**Schizosaccharomyces pombe rps2601 – Small ribosomal subunit protein eS26A**

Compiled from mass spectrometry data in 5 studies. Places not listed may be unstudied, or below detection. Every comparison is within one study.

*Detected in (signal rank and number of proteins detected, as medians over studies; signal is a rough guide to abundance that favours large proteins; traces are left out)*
* cultured cells	#600 of 1800 (4 studies, 250 to 730)

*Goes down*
* Schizosaccharomyces pombe whole-cell lysates; phosphate-free medium for 8 h vs before starvation: 2.7x
* Schizosaccharomyces pombe whole-cell lysates; phosphate-free medium for 12 h vs before starvation: 5.4x
* Schizosaccharomyces pombe whole-cell lysates; phosphate-free medium for 24 h vs before starvation: 6.5x